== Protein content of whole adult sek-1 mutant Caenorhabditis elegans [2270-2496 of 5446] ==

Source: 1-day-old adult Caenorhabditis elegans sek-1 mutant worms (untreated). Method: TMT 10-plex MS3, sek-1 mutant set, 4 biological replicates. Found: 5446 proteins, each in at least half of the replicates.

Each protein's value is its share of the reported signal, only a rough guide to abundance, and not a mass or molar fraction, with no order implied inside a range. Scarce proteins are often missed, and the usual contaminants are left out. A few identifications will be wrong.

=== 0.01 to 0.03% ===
acox-1.6 (Acyl-coenzyme A oxidase) [Q93839]
acs-11 (Fatty Acid CoA Synthetase family) [Q20264]
akt-1 (Serine/threonine-protein kinase akt-1) [Q17941]
aly-2 (Ref/ALY RNA export adaptor family) [O62183]
apy-1 (Apyrase apy-1) [Q19202]
arx-6 (Probable actin-related protein 2/3 complex subunit 4) [P58798]
asd-2 (Uncharacterized protein) [D4YW53]
asp-3 (Aspartic protease 3) [P55956]
attf-6 (AT hook Transcription Factor family) [Q9XW25]
B0280.9 (U3 small nucleolar RNA-associated protein 18 homolog) [P42000]
bet-1 (Bromodomain-containing protein bet-1) [Q95Y80]
C10B5.3 (Uncharacterized protein) [O16319]
C27A7.5 (asparaginase) [Q9U3P0]
C34B2.5 (TPR_REGION domain-containing protein) [O44951]
C42C1.8 (MFS domain-containing protein) [A3QMB7]
cah-5 (Putative carbonic anhydrase 5) [Q10462]
capg-1 (Condensin complex subunit capg-1) [G5EFJ4]
cdc-42 (Cell division control protein 42 homolog) [Q05062]
cdk-9 (Probable cyclin-dependent kinase 9) [Q9TVL3]
CELE_D1054.8 (DeHydrogenases, Short chain) [Q18946]
CELE_F09E5.11 (Transmembrane protein 199) [Q19259]
CELE_F17A9.5 (NADH:flavin oxidoreductase/NADH oxidase N-terminal domain-containing protein) [O16215]
CELE_F22G12.4 (ANK_REP_REGION domain-containing protein) [O45398]
CELE_F32H5.1 (Peptidase C1A papain C-terminal domain-containing protein) [P91991]
CELE_F35A5.1 (Titin-like) [Q20007]
CELE_F36A2.3 (Malate dehydrogenase) [G5EDM5]
CELE_F40F8.1 (UMP-CMP kinase) [A0A0K3ARK6]
CELE_F40F8.11 (NADAR domain-containing protein) [Q0G828]
CELE_F42G10.1 (Peptidase_M13 domain-containing protein) [Q09393]
CELE_F42G8.10 (NADH dehydrogenase [ubiquinone] 1 beta subcomplex subunit 11, mitochondrial) [O44509]
CELE_F49C12.7 (CHK kinase-like domain-containing protein) [Q27GQ6]
CELE_F53F8.5 (SAM domain-containing protein) [O62258]
CELE_F56G4.4 (U1-type domain-containing protein) [Q9XUY1]
CELE_F58B3.7 (Splicing factor 45) [Q20966]
CELE_H20E11.1 (CUB-like domain-containing protein) [Q9TYY9]
CELE_H35B03.1 (START domain-containing protein) [Q9TYZ4]
CELE_K05C4.5 (WD_REPEATS_REGION domain-containing protein) [Q9XUU8]
CELE_K07C11.4 (Carboxylic ester hydrolase) [Q21266]
CELE_K09E2.3 (DUF1513 domain-containing protein) [Q21392]
CELE_T05A7.6 (Protein kinase domain-containing protein) [Q22203]
CELE_T05F1.2 (F-box associated domain-containing protein) [Q9XUR4]
CELE_T10E9.4 (Domain of unknown function DX domain-containing protein) [O01600]
CELE_T12B3.3 (GP-PDE domain-containing protein) [Q9UAW8]
CELE_T20F5.6 (RING-type domain-containing protein) [P91482]
CELE_W04B5.5 (non-specific serine/threonine protein kinase) [Q9UA62]
CELE_W04C9.2 (MICOS complex subunit MIC13) [Q9TZE0]
CELE_W04C9.4 (Uncharacterized protein) [Q9TZE4]
CELE_W05B5.1 (Uncharacterized protein) [F5GUH2]
CELE_W06A7.2 (Uncharacterized protein) [Q23186]
CELE_Y116A8C.27 (ATP synthase mitochondrial F1 complex assembly factor 2) [Q9U2U3]
CELE_Y34B4A.8 (Rho-GAP domain-containing protein) [C5NU64]
CELE_Y37A1B.5 (Methanethiol oxidase) [Q9XXF9]
CELE_Y47G6A.9 (DNA-directed RNA polymerase III subunit) [Q9N3T3]
CELE_Y48C3A.14 (DNA topoisomerase) [H1UBJ9]
CELE_Y54E5A.5 (Polysaccharide biosynthesis domain-containing protein) [Q9XWK2]
CELE_Y55F3AM.9 (Ubiquitin carboxyl-terminal hydrolase) [Q9N370]
CELE_Y65B4A.1 (17S U2 SnRNP complex component HTATSF1) [Q9BL57]
CELE_Y77E11A.7 (Dynein heavy chain 1, axonemal) [U4PEX3]
CELE_ZC416.6 (Peptidase M1 leukotriene A4 hydrolase/aminopeptidase C-terminal domain-containing protein) [O44183]
CELE_ZK1193.2 (VWFA domain-containing protein) [A0A1X7RBP4]
CELE_ZK6.11 (CUB_2 domain-containing protein) [H2L0Q1]
CELE_ZK688.11 (Transmembrane protein) [Q27GV3]
cku-80 (ATP-dependent DNA helicase II subunit 2) [Q21829]
cogc-2 (Conserved oligomeric Golgi complex subunit 2) [Q21444]
col-122 (COLlagen) [Q22183]
cpr-1 (Gut-specific cysteine proteinase) [P25807]
cpsf-1 (Probable cleavage and polyadenylation specificity factor subunit 1) [Q9N4C2]
csc-1 (Chromosome segregation and cytokinesis defective protein 1) [O45952]
csq-1 (Calsequestrin) [Q20203]
dgn-1 (DystroGlycaN) [Q22629]
dod-23 (Downstream Of DAF-16 (Regulated by DAF-16)) [Q20615]
dtmk-1 (Thymidylate kinase) [Q22018]
emg-1 (Ribosomal RNA small subunit methyltransferase nep-1) [Q9XX15]
F33H2.3 (Acidic leucine-rich nuclear phosphoprotein 32-related protein 1) [O62220]
faah-3 (Fatty Acid Amide Hydrolase homolog) [O45089]
fat-4 (Delta(5) fatty acid desaturase fat-4) [G5EG11]
fzy-1 (WD repeat-containing protein fzy-1) [Q09373]
hid-1 (HID-1) [G5EG65]
him-3 (High Incidence of Males (Increased X chromosome loss)) [G5EBG0]
his-24 (Histone 24) [P10771]
hpl-2 (Chromobox protein homolog hpl-2) [G5EDE2]
hpo-34 (ZM domain-containing protein) [Q93636]
hpo-40 (Hypersensitive to pore-forming toxin protein 40) [Q23647]
idh-2 (Isocitrate dehydrogenase) [O17643]
ilys-5 (Invertebrate LYSozyme) [Q19698]
ina-1 (Integrin alpha ina-1) [Q03600]
lact-3 (Beta-LACTamase domain containing) [Q21569]
lec-3 (Galectin) [I2HAG1]
lec-6 (Galectin) [Q9N384]
let-413 (Protein Scribble homolog let-413) [O61967]
maa-1 (Membrane Associated Acyl-CoA binding protein) [Q9XTZ5]
mag-1 (Protein mago nashi homolog) [P49029]
mlt-7 (Peroxidase mlt-7) [Q23490]
mrck-1 (Serine/threonine-protein kinase mrck-1) [O01583]
msa-1 (Microfilaria Surface-Associated protein) [P91844]
msd-2 (Major Sperm protein Domain containing) [G5EEJ7]
mus-101 (BRCT domain-containing protein) [Q20129]
mvk-1 (MeValonate Kinase) [Q9N4Z7]
nstp-10 (GDP-fucose transporter) [Q968A5]
nuo-2 (NADH Ubiquinone Oxidoreductase) [Q86NC2]
nuo-6 (NADH Ubiquinone Oxidoreductase) [Q23098]
nurf-1 (NURF (Nucleosome remodeling factor) complex homolog) [A0A0K3AR10]
nxf-1 (Nuclear RNA export factor 1) [Q9XVS7]
oxy-5 (Uncharacterized protein) [A7DT45]
panl-2 (PolyA-specific ribonuclease subunit panl-2) [P53015]
pgp-3 (Multidrug resistance protein pgp-3) [P34713]
pgp-6 (p-GlycoProtein related) [Q22656]
plc-4 (Phosphoinositide phospholipase C) [Q21754]
png-1 (Peptide-N(4)-(N-acetyl-beta-glucosaminyl)asparagine amidase) [Q9TW67]
pqbp-1.1 (PQBP1 (Polyglutamine tract-binding neurodegeneration protein) homolog) [O16786]
prp-31 (Yeast PRP (Splicing factor) related) [Q9N592]
ptc-3 (Protein patched homolog 3) [H2L0G5]
puf-9 (PUF (Pumilio/FBF) domain-containing) [Q23191]
qns-1 (Glutamine-dependent NAD(+) synthetase) [Q9XXK6]
ragc-1 (RAs-related GTP binding protein C homolog) [G5EGB3]
ral-1 (RAL (Ras-related GTPase) homolog) [H2L0Q6]
rbg-2 (Rab3 GTPase-activating protein regulatory subunit) [Q22670]
rmd-1 (Regulator of microtubule dynamics protein 1) [P34560]
rps-12 (Small ribosomal subunit protein eS12) [P49196]
rps-27 (Small ribosomal subunit protein eS27) [Q9TXP0]
rrp-8 (Ribosomal RNA-processing protein 8) [O44410]
scm-1 (Secretory carrier-associated membrane protein) [G5EED5]
sec-5 (Exocyst complex component 2) [Q22706]
sir-2.1 (NAD-dependent protein deacetylase sir-2.1) [Q21921]
smg-1 (Serine/threonine-protein kinase smg-1) [O01510]
smrd-1 (SWI/SNF-related matrix-associated actin-dependent regulator of chromatin subfamily A containing DEAD/H box 1 homolog) [G5EDG2]
sna-1 (Small Nuclear RNA (snRNA) Associated protein) [O45149]
snb-1 (Synaptobrevin-1) [O02495]
snx-3 (Sorting NeXin) [Q9XW41]
spds-1 (SPermiDine Synthase) [B4E3X6]
spon-1 (SPONdin (Extracellular matrix glycoprotein) family) [Q19305]
spr-5 (Lysine-specific histone demethylase 1) [Q9XWP6]
suox-1 (SUlfite OXidase) [Q9XTQ8]
sut-2 (Zinc finger CCCH domain-containing protein 14) [Q95XU6]
syx-4 (Putative syntaxin-4) [P91409]
syx-7 (t-SNARE coiled-coil homology domain-containing protein) [O62236]
T13F2.2 (Putative RNA polymerase II transcriptional coactivator) [Q94045]
tac-1 (Transforming acid coiled-coil-containing protein 1) [G5ECG0]
tag-65 (SR-related CTD associated factor 6) [G5ED97]
tag-72 (mRNA cap guanine-N(7) methyltransferase) [Q9XVS1]
tbcc-1 (TuBulin folding Cofactor C homolog) [Q3V5J2]
tftc-1 (Transcription Factor ThreeC subunit (GTF3C homolog)) [U4PBT1]
ttb-1 (Transcription initiation factor IIB) [O16991]
ulp-2 (Ubiquitin-like protease 2) [Q23238]
vps-18 (Vacuolar protein sorting-associated protein 18 homolog) [Q23194]
vps-26 (Related to yeast Vacuolar Protein Sorting factor) [L8E917]
vrk-1 (Serine/threonine-protein kinase VRK1) [Q19848]
wdr-12 (Ribosome biogenesis protein WDR12 homolog) [P91343]
wsp-1 (WASP (Actin cytoskeleton modulator) homolog) [Q8MQE6]
ZK550.6 (Probable phytanoyl-CoA dioxygenase) [O62515]
ZK643.5 (Uncharacterized protein ZK643.5) [P30651]
znfx-1 (NFX1-type zinc finger-containing protein 1 homolog) [E9P860]
zwl-1 (Protein zwilch homolog) [Q95XP9]

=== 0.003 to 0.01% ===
algn-2 (Asparagine Linked Glycosylation (ALG) homolog, Nematode) [Q19265]
amt-4 (Ammonium transporter) [Q17663]
bbln-1 (Bublin coiled-coil protein) [Q18012]
bca-1 (Beta carbonic anhydrase 1) [Q22460]
C03C11.1 (Collagen triple helix repeat protein) [Q9XVT6]
C05C12.5 (Phosphoprotein) [Q17648]
C18E9.4 (NADH dehydrogenase [ubiquinone] 1 beta subcomplex subunit 3) [Q18095]
C32D5.10 (Uncharacterized RING finger protein C32D5.10) [Q09268]
C32D5.8 (protein-disulfide reductase) [Q65ZJ7]
C33F10.14 (Protein HTATIP2) [Q5DX36]
C44B7.2 (RRM domain-containing protein) [Q95QR5]
C45B2.1 (Neuropeptide-Like Protein) [Q95YC6]
C49H3.9 (C3HC-type domain-containing protein) [Q9GYR0]
C50B6.7 (Alpha-amylase) [P91982]
ced-10 (Ras-related protein ced-10) [Q03206]
ceh-44 (Protein CASP) [Q8IA98]
CELE_F07F6.8 (Apolipoprotein L3-like) [Q8WQF7]
CELE_F29B9.11 (Cytochrome c oxidase polypeptide VIIc) [Q9GYI1]
CELE_F33C8.4 (KIF-binding protein) [Q17680]
CELE_F33H2.2 (Protein FAM91A1) [O62219]
CELE_F40F8.5 (Filaggrin-like) [H2L2A2]
CELE_F46G10.1 (BTB domain-containing protein) [Q20476]
CELE_F55B11.2 (DUF19 domain-containing protein) [O17891]
CELE_H20J04.9 (Methyltransferase domain-containing protein) [Q4W5T6]
CELE_K01C8.1 (L-serine deaminase) [Q21080]
CELE_R12E2.13 (MIR domain-containing protein) [O61793]
CELE_T01C3.2 (Transcription and mRNA export factor ENY2) [Q22056]
CELE_T02D1.8 (DUF4440 domain-containing protein) [G5ECA7]
CELE_T03G6.3 (Ectonucleotide pyrophosphatase/phosphodiesterase family member 6) [Q22129]
CELE_T07D3.9 (HotDog ACOT-type domain-containing protein) [O16725]
CELE_T08G11.4 (Trimethylguanosine synthase) [Q94013]
CELE_T19B4.5 (Uncharacterized protein) [P91453]
CELE_T24A6.20 (YitH/HolE acetyltransferase (GNAT) domain-containing protein) [Q965J1]
CELE_W03F8.4 (EKC/KEOPS complex subunit TPRKB) [O44566]
CELE_Y17G7B.12 (RNA exonuclease 4) [Q9XXI3]
CELE_Y45F10D.4 (NIF system FeS cluster assembly NifU N-terminal domain-containing protein) [O45948]
CELE_Y53F4B.14 (Protein PET100 homolog, mitochondrial) [Q9NAA4]
CELE_Y57A10A.27 (Armadillo repeat-containing protein 4) [Q9U210]
CELE_Y69A2AR.19 (Protein-tyrosine-phosphatase) [Q95XJ2]
CELE_Y69E1A.2 (Nematode Specific Peptide family) [Q9XW38]
cpd-1 (CarboxyPeptidase D family) [P91359]
emb-30 (Abnormal embryogenesis protein 30) [P34441]
fbxl-3 (Putative RNA-binding protein EEED8.10) [Q09299]
fgt-1 (Facilitated glucose transporter protein 1) [O44827]
fli-1 (Protein flightless-1 homolog) [P34268]
gcy-28 (Receptor-type guanylate cyclase gcy-28) [Q86GV3]
gip-1 (Gamma-tubulin complex component) [O61208]
glrx-5 (Glutaredoxin) [Q9XTU9]
gob-1 (Trehalose-phosphatase) [Q9XTQ5]
his-57 (Histone H2A) [J7SA65]
homt-1 (Alpha N-terminal protein methyltransferase 1) [Q9N4D9]
hum-1 (Heavy chain, Unconventional Myosin) [Q19901]
lbp-5 (Fatty acid-binding protein homolog 5) [O01814]
lgc-34 (Ligand-Gated ion Channel) [O17274]
mlc-4 (Myosin regulatory light chain) [Q09510]
mop-25.2 (MO25-like protein 2) [O18211]
mrpl-41 (Large ribosomal subunit protein mL41) [P90993]
nfx-1 (Transcriptional repressor NF-X1 homolog) [Q18034]
nola-3 (Putative H/ACA ribonucleoprotein complex subunit 3) [Q9XVR8]
par-2 (Uncharacterized protein) [Q965F9]
pas-2 (Proteasome subunit alpha type-2) [Q27488]
paxt-1 (Partner of xrn-2 protein 1) [Q21738]
pho-13 (Intestinal acid PHOsphatase) [Q19175]
pkn-1 (Protein Kinase N (PKN) homolog) [G5EGE3]
pnc-1 (Pyrazinamidase and NiCotinamidase) [Q9N426]
R74.7 (Putative tRNA (cytidine(32)/guanosine(34)-2'-O)-methyltransferase) [Q22031]
rab-39 (Ras-related protein rab-39) [Q18969]
sft-1 (SURF1-like protein) [Q9N5N8]
sfxn-1.5 (Sideroflexin) [Q22161]
smg-3 (Suppressor with Morphological effect on Genitalia) [C2BR97]
spr-2 (Suppressor of PResenilin defect) [Q7JMA9]
suco-1 (SUn (SUN) domain Containing Ossification factor homolog) [O61794]
ttc-7 (TeTratriCopeptide repeat domain protein related) [H2KYB6]
unc-23 (BAG domain-containing protein) [O61980]